DCN1-like protein 1 (Dcun1d1) in Mus musculus

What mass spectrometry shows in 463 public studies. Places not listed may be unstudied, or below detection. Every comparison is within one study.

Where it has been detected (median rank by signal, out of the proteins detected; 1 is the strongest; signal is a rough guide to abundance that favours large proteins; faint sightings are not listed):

- mini-oocytes	#460 of 6000 (1 study)
- MII oocytes	#650 of 5200 (3 studies, 510 to 730)
- late 2-cell embryo	#730 of 5200 (2 studies, 680 to 770)
- full-grown oocytes	#590 of 3200 (2 studies, 590 to 600)
- reticulocytes	#490 of 2000 (1 study)
- oocytes and preimplantation embryos	#590 of 2600 (1 study)
- late 1-cell embryo	#850 of 5200 (2 studies, 810 to 900)
- 2-cell embryo	#510 of 1800 (2 studies, 500 to 510)
- 8-cell embryo	#540 of 1900 (4 studies, 240 to 690)
- morula	#620 of 2400 (4 studies, 470 to 800)
- 4-cell embryo	#570 of 1700 (4 studies, 270 to 670)
- 1-cell embryo	#680 of 2000 (2 studies, 630 to 740)
- metaphase II oocytes	#640 of 1600 (1 study)
- germinal vesicle oocytes	#1000 of 3800 (2 studies, 670 to 1300)
- T cells	#1300 of 6100 (3 studies, 1000 to 2000)
- bone marrow inflammatory monocytes	#1400 of 6700 (1 study)
- femur	#1400 of 6200 (1 study)
- spinal cord neural stem cells	#1400 of 5400 (1 study)
- spinal cord macrophages	#1800 of 8400 (1 study)
- oocytes	#880 of 2000 (7 studies, 260 to 1300)
- forearm bone	#1600 of 6400 (1 study)
- lung tumor	#1600 of 5500 (1 study)
- blood progenitor cells	#1900 of 8300 (1 study)
- sperm	#1400 of 4200 (3 studies, 780 to 1800)
- Th2 cells	#1800 of 7200 (2 studies, 1100 to 2500)
- RAW264.7 cells (Mus musculus with Streptococcus suis)	#1100 of 2800 (1 study)
- marginal zone B cells	#1500 of 4900 (1 study)
- splenic marginal zone B cells	#1500 of 4900 (1 study)
- pelvis	#1700 of 6100 (1 study)
- quadriceps muscle	#1400 of 4200 (2 studies, 740 to 2100)
- rod photoreceptors	#730 of 1100 (1 study)
- neocortex	#1600 of 5100 (1 study)
- B16 cells	#1700 of 5600 (1 study)
- testis	#1800 of 5900 (7 studies, 1700 to 3800)
- pancreas	#2000 of 7400 (2 studies)
- AML cells	#1700 of 5600 (1 study)
- pre-B cells	#1300 of 3000 (2 studies, 1200 to 1400)
- spleen	#2000 of 6600 (11 studies, middle half 1800 to 2700)
- frontal cortex	#1800 of 5400 (2 studies, 1100 to 2500)
- ML-1 cells	#2100 of 7000 (1 study)
- lens fiber cells	#1200 of 2400 (1 study)
- thoracic aorta	#2300 of 7900 (1 study)
- calvaria	#1700 of 4600 (1 study)
- thymus	#2300 of 7800 (3 studies, 2000 to 2400)
- CD4+ T cells	#2100 of 6600 (8 studies, middle half 1700 to 2700)
- mammary tumor cells	#1300 of 2700 (1 study)
- cortex	#1900 of 5400 (2 studies, 1300 to 2500)
- lens	#1400 of 3100 (2 studies, 1300 to 1500)
- neural stem cells	#2100 of 6200 (2 studies, 1900 to 2200)
- Hoxb8 progenitor cells	#1800 of 4800 (1 study)
- fetal liver HSPCs	#1600 of 3800 (1 study)
- renal proximal tubule cells	#1200 of 2000 (1 study)
- Hepa 1-6 cells	#2100 of 6100 (2 studies, 1200 to 2900)
- small cell lung cancer cells	#2000 of 5700 (1 study)
- cerebellum	#2100 of 6000 (6 studies, 1100 to 3300)
- peripheral nerve	#1400 of 2900 (1 study)
- Paneth cells	#1800 of 4600 (1 study)
- CD8+ T cells	#2200 of 6800 (10 studies, middle half 1900 to 3000)
- blastocyst	#1800 of 4200 (3 studies, 1400 to 2200)
- liver sinusoidal endothelial cells	#2200 of 6500 (1 study)
- preCFU-E bone marrow progenitors	#1800 of 4400 (1 study)
- embryonic cerebral cortex	#2200 of 6200 (2 studies, 2000 to 2300)
- natural killer cells	#1900 of 4600 (2 studies, 1300 to 2400)
- spleen T cells	#1600 of 3300 (1 study)
- intestine	#2500 of 7800 (2 studies, 2400 to 2500)
- activated B cells	#2400 of 7800 (2 studies, 2000 to 2900)
- stomach	#2400 of 7700 (3 studies, 2000 to 3200)
- paw skin	#2300 of 6900 (2 studies, 1900 to 2800)
- neuroblastoma tumor	#2500 of 8200 (2 studies, 1800 to 3300)
- bone marrow	#2500 of 7600 (2 studies, 1500 to 3400)
- Paneth cells (Mus musculus with Salmonella enterica)	#1900 of 4600 (1 study)
- brain	#2200 of 5700 (30 studies, middle half 1700 to 2500)
- lung fibroblasts	#2400 of 7100 (1 study)
- lung adenocarcinoma cells	#2200 of 5500 (1 study)
- bone marrow pro/pre-B cells	#1900 of 4200 (1 study)
- hippocampal neurons	#2500 of 7300 (2 studies, 2400 to 2600)
- AML12 cells	#2200 of 5600 (2 studies, 1700 to 2700)
- skeletal muscle	#1800 of 3700 (8 studies, middle half 1500 to 2200)
- bone marrow-derived macrophages	#2300 of 6300 (6 studies, 1800 to 3400)
- back skin	#1800 of 3600 (1 study)
- sciatic nerve	#2400 of 6400 (5 studies, 1300 to 4300)
- skin fibroblasts	#2200 of 5400 (1 study)
- leukemia stem cells	#2300 of 6100 (2 studies, 2100 to 2500)
- cortical cultures (Mus musculus with Human alphaherpesvirus 1)	#1900 of 4100 (1 study)
- cultured microglia	#2500 of 7000 (1 study)
- LLC cells	#2200 of 5500 (1 study)
- embryonic fibroblasts	#2400 of 6400 (20 studies, middle half 2100 to 3000)
- Th17 cells	#2000 of 4600 (2 studies, 1800 to 2300)
- embryo	#2200 of 5400 (2 studies, 1200 to 3200)
- B cells	#2100 of 4700 (2 studies, 2000 to 2100)
- cortical cultures	#2000 of 4200 (1 study)
- blood myeloid cells	#2300 of 6000 (1 study)
- lymph node T cells	#2500 of 7000 (1 study)
- reprogrammed hepatocytes	#1900 of 3800 (1 study)
- forebrain	#2600 of 7600 (1 study)
- spinal cord	#2300 of 5400 (2 studies, 2000 to 2500)
- nucleus accumbens	#2300 of 5400 (1 study)
- Hoxb8-derived macrophages	#2200 of 5100 (2 studies, 1700 to 2800)
- RAW264.7 cells	#2300 of 5500 (2 studies, 2100 to 2500)
- preMegE bone marrow progenitors	#2000 of 4200 (1 study)
- γδT17 cells	#2400 of 6100 (1 study)
- pancreatic cancer cells	#2600 of 7100 (1 study)
- pancreatic cancer organoids	#2300 of 5100 (1 study)
- bone marrow monocytes	#2000 of 4100 (1 study)
- splenic red pulp macrophages	#2500 of 6400 (1 study)
- hypothalamus	#2500 of 6200 (4 studies, 1200 to 3400)
- lung	#2500 of 6300 (12 studies, middle half 2000 to 3200)
- striatum	#2500 of 6100 (6 studies, 980 to 4500)
- preosteoclasts	#2400 of 5600 (1 study)
- gastrocnemius muscle	#2100 of 4100 (3 studies, 1700 to 2100)
- cancer-associated fibroblasts	#2400 of 5500 (1 study)
- LM3 cells	#2500 of 5800 (1 study)
- peritoneal macrophages	#2700 of 6800 (1 study)
- pancreatic epithelial cells	#2400 of 5400 (1 study)
- round spermatids	#2600 of 6100 (2 studies, 2400 to 2800)
- granulosa cells	#1900 of 3200 (1 study)
- microglia	#2600 of 6100 (8 studies, middle half 2400 to 2900)
- muscle	#2000 of 3500 (1 study)
- spinal cord stem cell cultures	#2300 of 4900 (1 study)
- liver	#2400 of 5400 (53 studies, middle half 2000 to 3000)
- pericytes	#2300 of 5000 (1 study)
- Hoxb8-derived neutrophils	#2100 of 3900 (1 study)
- retinal progenitor cells	#2300 of 4700 (1 study)
- colon	#2300 of 4800 (7 studies, 1700 to 2900)
- cortical thymic epithelial cells	#1800 of 2900 (1 study)
- activated splenocytes	#2400 of 5000 (1 study)
- BV-2 cells	#3000 of 8100 (1 study)
- spleen B cells	#2600 of 5900 (2 studies, 1800 to 3400)
- T-cell blasts	#2200 of 4100 (1 study)
- midbrain	#2400 of 5100 (1 study)
- corpus callosum	#2400 of 5100 (2 studies, 1900 to 3000)
- immortalized bone marrow-derived macrophages	#2400 of 5100 (3 studies, 2000 to 2600)
- cerebral cortex	#2600 of 5600 (12 studies, middle half 2100 to 2800)
- brain endothelial cells	#2700 of 6400 (2 studies, 2500 to 2900)
- ventral tegmental area	#2000 of 3200 (1 study)
- prostate	#1900 of 3100 (2 studies, 1800 to 2000)
- J774A.1 cells	#2700 of 5900 (1 study)
- lung neutrophils	#2200 of 4000 (2 studies)
- embryo head	#3000 of 7400 (1 study)
- retina	#2700 of 6100 (5 studies, 2600 to 3700)
- jejunum	#3100 of 7600 (2 studies, 2000 to 4200)
- forepaw	#2100 of 3500 (1 study)
- NIH-3T3 cells	#2700 of 5800 (4 studies, 1900 to 3200)
- dentate gyrus granule cell layer	#2200 of 3700 (1 study)
- spermatogonia	#3000 of 7300 (1 study)
- naive CD4+ T cells	#2000 of 3100 (1 study)
- adipose tissue	#2900 of 6500 (1 study)
- cecum	#2300 of 4200 (1 study)
- B16-F10 cells	#3100 of 7400 (1 study)
- cortical neurons	#2800 of 6000 (5 studies, 2500 to 3000)
- intestinal epithelial cells	#3100 of 7300 (1 study)
- E0771 cells	#2800 of 6000 (1 study)
- kidney	#2700 of 5500 (16 studies, middle half 2300 to 3000)
- prefrontal cortex	#2600 of 5100 (3 studies, 2200 to 3800)
- mIMCD-3 cells	#2600 of 5100 (2 studies, 2400 to 2800)
- NCU10K cells	#2200 of 3600 (1 study)
- hippocampus	#2600 of 5000 (28 studies, middle half 2300 to 3000)
- cortico-hippocampal neurons	#2300 of 3800 (1 study)
- muscle stem cells	#3000 of 6900 (1 study)
- heart	#2600 of 4800 (14 studies, middle half 2100 to 2800)
- hematopoietic progenitor cells	#3000 of 6600 (1 study)
- bone marrow neutrophils	#2200 of 3400 (1 study)
- cytotoxic T cells	#3000 of 6600 (5 studies, 2700 to 3200)
- naive CD8+ T cells	#2600 of 4700 (2 studies, 2300 to 2800)
- hippocampal CA pyramidal cell layer	#2300 of 3800 (1 study)
- distal colon	#2900 of 6000 (1 study)
- colon (Mus musculus with Citrobacter rodentium)	#2600 of 4700 (1 study)
- MutuDC cells	#3000 of 6400 (1 study)
- large intestine	#3200 of 7300 (1 study)
- IMG microglial cells	#3300 of 7700 (2 studies, 3000 to 3700)
- soleus muscle	#2700 of 4800 (3 studies, 2500 to 2900)
- Ba/F3 cells	#2800 of 5300 (2 studies, 2700 to 2900)
- submandibular gland	#2400 of 3900 (1 study)
- cardiomyocytes	#3000 of 5800 (2 studies, 2400 to 3600)
- ileum	#3100 of 6100 (1 study)
- epididymal white adipose tissue	#3100 of 6100 (2 studies, 2600 to 3600)
- proximal colon	#3100 of 5900 (1 study)
- dorsal root ganglion	#3500 of 7900 (3 studies, 2800 to 4000)
- iKras PDAC cells	#2900 of 5100 (1 study)
- pluripotent stem cells	#3300 of 7000 (1 study)
- ovary	#3300 of 6900 (2 studies, 3200 to 3500)
- gonadal white adipocytes	#3500 of 7600 (1 study)
- right atrium	#3000 of 5500 (2 studies)
- head	#3100 of 5800 (1 study)
- neural retina	#3200 of 6200 (2 studies)
- bEnd.3 cells	#3000 of 5300 (2 studies, 2500 to 3400)
- hepatoma cells	#3800 of 8600 (1 study)
- pancreatic islets	#3500 of 7200 (4 studies, 3300 to 3700)
- BMA3.1A7 cells	#3100 of 5500 (1 study)
- CLU177 cells	#2700 of 4100 (1 study)
- intestinal organoids	#3000 of 5300 (2 studies, 2800 to 3300)
- dentate gyrus	#2900 of 4700 (1 study)
- mast cells	#3400 of 6600 (1 study)
- kidney medullary cells	#2700 of 4200 (1 study)
- embryonic stem cells	#3200 of 5700 (14 studies, middle half 3000 to 3800)
- C2C12 myotubes	#2600 of 3800 (3 studies, 800 to 2600)
- calvarial osteoblasts	#2900 of 4800 (1 study)
- C2C12 cells	#3600 of 7200 (1 study)
- sublingual gland	#2600 of 3900 (1 study)
- fibroblasts	#3000 of 4800 (1 study)
- peritoneal exudate cells	#3000 of 4700 (1 study)
- left atrium	#3100 of 5300 (2 studies, 3100 to 3200)
- heart left ventricle	#2900 of 4600 (2 studies, 2600 to 3200)
- colon epithelial cells	#3600 of 6800 (3 studies, 2400 to 4400)
- brown adipose tissue	#3400 of 6000 (4 studies, 3000 to 4100)
- gonadal adipose tissue	#3500 of 6400 (1 study)
- left ventricle	#3100 of 4900 (4 studies, 2700 to 3400)
- MIN6 cells	#4000 of 8300 (1 study)
- Pfa1 cells	#2800 of 4100 (1 study)
- visceral adipose tissue	#4200 of 8700 (1 study)
- right ventricle	#3100 of 4900 (3 studies, 2800 to 3300)
- glomeruli	#4500 of 9700 (1 study)
- subcutaneous adipose tissue	#4300 of 8700 (1 study)
- peritoneal mast cells	#3200 of 4700 (1 study)
- immortalized macrophages	#3300 of 4900 (1 study)
- tenocytes	#3700 of 6200 (1 study)
- small intestine	#3900 of 6900 (1 study)
- cardiac outflow tract	#3700 of 6200 (1 study)
- primary myoblasts	#3700 of 6000 (1 study)
- podocytes	#4100 of 7400 (1 study)
- kidney tubules	#3900 of 6600 (1 study)
- astrocytes	#4000 of 6800 (2 studies, 3000 to 5000)
- gastruloids	#3600 of 5500 (1 study)
- subcutaneous white adipose tissue	#3800 of 6100 (3 studies, 3500 to 4100)
- MEF cells	#3500 of 5100 (1 study)
- diaphragm	#3900 of 6100 (1 study)
- spermatocytes	#4200 of 7000 (1 study)
- kidney glomerulus	#5000 of 8800 (1 study)

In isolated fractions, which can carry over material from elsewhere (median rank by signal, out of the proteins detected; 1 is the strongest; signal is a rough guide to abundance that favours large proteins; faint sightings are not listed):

- blood plasma, extracellular vesicles	#360 of 1500 (1 study)
- gonadal white adipocytes, culture medium	#1300 of 6900 (1 study)
- bone marrow, cytoplasm	#1400 of 7300 (1 study)
- hippocampus, synaptosomes	#1300 of 5000 (1 study)

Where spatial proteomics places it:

- cytosol	RAW264.7 cells

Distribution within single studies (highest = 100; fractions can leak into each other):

- 4-cell embryo 100, 8-cell embryo 94, late 2-cell embryo 90, morula 88, down to blastocyst 34
- fractions of neural stem cells: cytosol 100, whole 53, nucleus 25
- fractions of 4T1 cells: large extracellular vesicles 100, 2800 g pellet 83, blebbisomes 60, motile vesicles 45, down to small extracellular vesicles 36

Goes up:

- secreted proteins in concentrated culture supernatant of mouse 9091 pancreatic cancer cells; trametinib plus nintedanib (3 days) vs untreated: 1.6-fold (n=3)
- mouse embryonic stem cell-derived gastruloids; 96 h vs 0 h: 1.7-fold (n=3)
- mouse embryonic stem cell-derived gastruloids; 120 h vs 0 h: 1.8-fold (n=3)
- mouse embryonic stem cell-derived gastruloids; 72 h vs 0 h: 1.6-fold (n=3)
- heart tissue of mice; heterozygous Chchd10 mutant knock-in vs wild type: 1.4-fold (n=4)
- cultured primary mouse mast cells; IgE, IL-4 and IL-33 vs untreated: 1.7-fold (n=4)
- mouse NIH-3T3 fibroblasts; valinomycin vs vehicle: 7.2-fold (n=3)
- sorted male germ cells from mouse testis; zygotene vs leptotene spermatocytes: 1.6-fold (n=3)

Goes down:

- primary B cells from mouse lymph nodes; activated vs naive: 1.6-fold (n=3)
- CD19+ B cells sorted from lymph nodes of adult C57BL/6 mice; LPS and IL-4 (24 h) vs naive: 1.5-fold (n=3)
- B cells purified from lymph nodes of adult C57BL/6 mice; anti-CD40 + IL-4 (40 h) vs naive: 1.8-fold (n=3)
- B cells purified from lymph nodes of adult C57BL/6 mice; anti-IgM + anti-CD40 + IL-4 (40 h) vs naive: 1.7-fold (n=3)
- B cells purified from lymph nodes of adult C57BL/6 mice; anti-IgM + IL-4 (40 h) vs naive: 1.7-fold (n=3)
- blastocysts from C57BL/6J female x PWK/PhJ male mice, cultured in vitro from 8-cell embryos vs full-grown oocytes of C57BL/6J female mice; blastocyst vs full-grown oocyte: 6.5-fold (n=2)
- EpCAM+ colonic epithelial cells sorted from distal colon of C57BL/6 mice; wild-type C. rodentium-attached cells (6 dpi) vs uninfected: 2.4-fold (n=3)
- EpCAM+ colonic epithelial cells sorted from distal colon of C57BL/6 mice; CRM12 C. rodentium-attached cells (6 dpi) vs uninfected: 2.3-fold (n=3)
- mouse embryonic fibroblasts and early iPSC colonies during reprogramming with Yamanaka factors; CYLD-deficient vs wild-type, day 3 of reprogramming: 2.1-fold (n=3)
- mouse embryonic fibroblasts and early iPSC colonies during reprogramming with Yamanaka factors; CYLD-deficient vs wild-type, day 4 of reprogramming: 2.3-fold (n=3)
- intestinal epithelial cells isolated from the colon of mice; wild-type Citrobacter rodentium infection vs uninfected: 1.6-fold (n=2)
- mouse NIH-3T3 fibroblasts; valinomycin with oleic acid vs valinomycin alone: 5.8-fold (n=3)
- primary hepatocytes isolated from liver of adult male C57BL/6NTac mice and 2D-cultured vs liver of adult male C57BL/6NTac mice; 24 h 2D culture of primary hepatocytes vs whole liver: 3.6-fold (n=8)
- testes of adult mice; Mov10l1 conditional knockout vs littermate control: 1.9-fold (n=5)

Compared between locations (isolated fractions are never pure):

- extracellular vesicles from mouse 4T1 breast cancer cells; MoVes vs large EVs: 2.5-fold lower (n=3)
- Mus musculus; dorsal spinal cord vs dorsal root ganglia: 2-fold higher (n=6)
- FACS-sorted cells from mouse embryonic stem cell-derived gastruloids; BFP-positive vs reporter-negative cells: 2.1-fold lower (n=3)
- Mus musculus nuclear extract; kidney vs liver, ZT7: 1.7-fold higher (n=3)
- Mus musculus nuclear extract; kidney vs liver, ZT10: 1.7-fold lower (n=3)
- Mus musculus nuclear extract; lung vs liver, ZT7: 1.9-fold higher (n=3)
- mouse neural stem cells; nucleus vs whole cell input: 2.1-fold lower (n=4)
- mouse neural stem cells; nucleus vs cytosol: 4-fold lower (n=4)
- Mus musculus T-cell blasts; exosomes vs parental cell lysate: 1.7-fold lower (n=3)